Bacillus subtilis yuxN Uncharacterized HTH-type transcriptional regulator YuxN

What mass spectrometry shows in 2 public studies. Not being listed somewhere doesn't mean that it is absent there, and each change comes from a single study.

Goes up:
- 3% ethanol (60 min) vs untreated, in stressosome deletion strain — Bacillus subtilis PY79 cells with clean deletion of rsbRA-rsbS and all other stressosome components — quantified only in Deletion ethanol (n=3)
- 20 h vs 8 h of biofilm growth — pellicle biofilm of Bacillus subtilis NCIB 3610 — 2.1-fold (n=3)
- 32 h vs 8 h of biofilm growth — pellicle biofilm of Bacillus subtilis NCIB 3610 — 1.9-fold (n=3)